VGLL3-Flag interaction partners in proliferating mouse C2C12 myoblasts

Flag-tagged mouse VGLL3 was expressed by retroviral transduction in proliferating C2C12 myoblasts and pulled down with anti-Flag beads, and the pull-downs were compared with those from cells given an empty vector that expresses only GFP. VGLL3 is a vestigial-like transcriptional co-factor that binds TEAD transcription factors, the same DNA-binding partners used by the Hippo pathway effectors YAP and TAZ.

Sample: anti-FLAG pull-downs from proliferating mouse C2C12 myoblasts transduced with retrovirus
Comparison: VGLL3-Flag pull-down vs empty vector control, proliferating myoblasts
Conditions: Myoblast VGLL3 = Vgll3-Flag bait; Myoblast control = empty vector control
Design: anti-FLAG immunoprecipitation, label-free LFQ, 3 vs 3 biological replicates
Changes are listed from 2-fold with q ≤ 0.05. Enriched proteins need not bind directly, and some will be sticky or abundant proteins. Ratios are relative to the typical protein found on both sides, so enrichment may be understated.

Of 408 proteins compared, 7 were enriched.

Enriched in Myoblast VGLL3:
{"gene name": "Vgll3", "description": "Transcription cofactor vestigial-like protein 3", "fold change": "310-fold", "consistent replicates": "3/3"}
{"gene name": "Hsph1", "description": "Heat shock protein 105 kDa", "fold change": "4.3-fold", "consistent replicates": "3/3"}
{"gene name": "Dnaja2", "description": "DnaJ homolog subfamily A member 2", "fold change": "4-fold", "consistent replicates": "3/3"}
{"gene name": "S100a4", "description": "Protein S100-A4", "fold change": "4-fold", "consistent replicates": "3/3"}
{"gene name": "Hspa8", "description": "Heat shock cognate 71 kDa protein", "fold change": "3.7-fold", "consistent replicates": "3/3"}
{"gene name": "Dnaja1", "description": "DnaJ homolog subfamily A member 1", "fold change": "3.5-fold", "consistent replicates": "3/3"}

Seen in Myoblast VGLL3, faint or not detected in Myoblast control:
{"gene": "Tead1", "name": "Transcriptional enhancer factor TEF-1", "replicates detected": "3/3"}

The bait is strongly enriched, and TEAD1 is detected only in the VGLL3 pull-downs, in line with VGLL3 acting as a TEAD co-factor in myoblasts. The enriched chaperones (Hsp105, Hsc70, DnaJA1 and DnaJA2) often co-purify with overexpressed proteins during their synthesis and folding, so they may not be specific partners.